## Kinesin-like protein unc-104 (unc-104) in Caenorhabditis elegans [P23678]

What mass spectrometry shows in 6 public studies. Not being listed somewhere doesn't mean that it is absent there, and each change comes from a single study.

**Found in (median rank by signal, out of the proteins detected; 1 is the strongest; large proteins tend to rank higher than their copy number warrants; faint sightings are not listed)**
* dauer larva: #2000 of 3100 (1 study)
* young adult: #2700 of 4900 (1 study)
* L4 larva: #3600 of 6000 (1 study)

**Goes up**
* added Sip1 vs no added chaperone, in insoluble fraction of lysate from non-synchronized hsp-17 deletion Caenorhabditis elegans heated at 37 °C: 1.7x (n=4)

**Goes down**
* L3 larvae (exiting dauer) vs dauer larvae, in whole daf-2(e1370) mutant Caenorhabditis elegans larvae: 13x (n=3)
* added Hsp16.2 vs no added chaperone, in insoluble fraction of lysate from non-synchronized hsp-17 deletion Caenorhabditis elegans heated at 37 °C: 3x (n=4)

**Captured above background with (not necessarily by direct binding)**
* DAF-16::TurboID pull-down vs control line pull-down, wild-type background, in streptavidin pull-downs of biotinylated proteins from whole Caenorhabditis elegans animals: 55x (n=3)
* UFD-3 TurboID pull-down vs no TurboID control, in streptavidin pull-downs from Caenorhabditis elegans worms: 5.3x (n=3)
* Hsp16.2 pull-down vs pre-immune serum control, at 20 °C, in antiserum co-immunoprecipitations from lysate of mixed-stage Caenorhabditis elegans worms: 4.3x (n=3)
* Sip1 pull-down vs pre-immune serum control, at 37 °C, in antiserum co-immunoprecipitations from lysate of mixed-stage Caenorhabditis elegans worms: 4.3x (n=3)
* Hsp16.2 pull-down vs pre-immune serum control, at 37 °C, in antiserum co-immunoprecipitations from lysate of mixed-stage Caenorhabditis elegans worms: 3.4x (n=3)